== Gallus gallus Hemoglobin subunit epsilon (HBE) ==

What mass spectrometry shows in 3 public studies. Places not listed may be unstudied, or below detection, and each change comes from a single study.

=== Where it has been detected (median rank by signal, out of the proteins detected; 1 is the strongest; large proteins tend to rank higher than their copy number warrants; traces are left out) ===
* liver | #160 of 3300 (2 studies, 57 to 270)
* skeletal muscle | #110 of 1000 (1 study)

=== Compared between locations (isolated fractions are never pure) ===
* migrasomes (collagen) vs cell body, in Gallus gallus embryo cells: 1.8× higher (n=3)